**CBLC, E3 ubiquitin-protein ligase CBL-C in Homo sapiens**

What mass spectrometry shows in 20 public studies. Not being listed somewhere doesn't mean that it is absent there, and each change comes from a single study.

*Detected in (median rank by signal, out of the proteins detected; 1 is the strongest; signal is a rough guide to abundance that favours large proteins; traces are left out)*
* jejunal enterocytes	#2400 of 6200 (1 study)
* intestinal epithelial cell monolayers	#2700 of 5500 (1 study)
* jejunal mucosa	#3200 of 6400 (1 study)
* Caco-2 cells	#2900 of 4700 (2 studies)
* MDA-MB-468 cells	#4100 of 8800 (2 studies, 3900 to 4200)
* jejunal enteroids	#3600 of 6700 (1 study)
* Panc 10.05 cells	#3300 of 5500 (1 study)
* colon organoids	#4200 of 7400 (1 study)
* intestinal organoid monolayers (Homo sapiens with microbial community)	#4200 of 6300 (1 study)
* HT-29 cells	#5000 of 8300 (2 studies, 4900 to 5000)
* HaCaT cells	#5100 of 8400 (1 study)
* LS180 cells	#6300 of 11000 (1 study)
* HCT116 cells	#6500 of 11000 (1 study)
* BT-20 cells	#5700 of 8100 (1 study)

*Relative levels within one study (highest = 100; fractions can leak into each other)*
* HCC70 cells 100, HCC1937 cells 79, SK-BR-3 cells 74, HCC1954 cells 66, down to LCC2 cells 46
* HCC1143 cells 100, HCC38 cells 78, BT-20 cells 73, T47D cells 51, down to MDA-MB-157 cells 26
* MDA-MB-468 cells 100, HCC2157 cells 65, HCC1937 cells 60, MDA-MB-453 cells 49, down to BT-549 cells 30

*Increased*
* alpha variant SARS-CoV-2 (3 days) vs not infected [human Calu-3 lung adenocarcinoma cells]: 1.4x (n=3)
* alpha variant SARS-CoV-2 (7 days) vs not infected [human Calu-3 lung adenocarcinoma cells]: 1.4x (n=3)
* auxin-induced UPF1 depletion (12 h) vs DMSO [human HCT116 cells with auxin-inducible degron-tagged UPF1]: 2x (n=3)
* auxin-induced UPF1 depletion (15 h) vs DMSO [human HCT116 cells with auxin-inducible degron-tagged UPF1]: 2.5x (n=5)
* auxin-induced UPF1 depletion (18 h) vs DMSO [human HCT116 cells with auxin-inducible degron-tagged UPF1]: 1.9x (n=5)
* auxin-induced UPF1 depletion (24 h) vs DMSO [human HCT116 cells with auxin-inducible degron-tagged UPF1]: 2.1x (n=4)
* basal-out suspension culture vs Matrigel culture, both in differentiation medium for 6 days [human jejunal enteroids derived from adult stem cells]: 2.9x (n=4)
* apical-out suspension culture vs Matrigel culture, both in differentiation medium for 6 days [human jejunal enteroids derived from adult stem cells]: 1.9x (n=4)

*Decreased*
* DZNep vs vehicle, mock-infected [primary normal human bronchial epithelial cells (NHBE) grown in culture]: 1.8x (n=6)
* CB039 (24 h) vs DMSO [human HCT-116 colon cancer cells]: 3.6x (n=4)
* CB093 (24 h) vs DMSO [human HCT-116 colon cancer cells]: 2.3x (n=4)
* diclofenac (6 h) vs untreated [primary human hepatocytes in culture]: 1.7x (n=3)
* 2% DMSO vs N2B27 medium without DMSO [human naive pluripotent stem cells differentiated in 2D culture toward trophectoderm]: 1.6x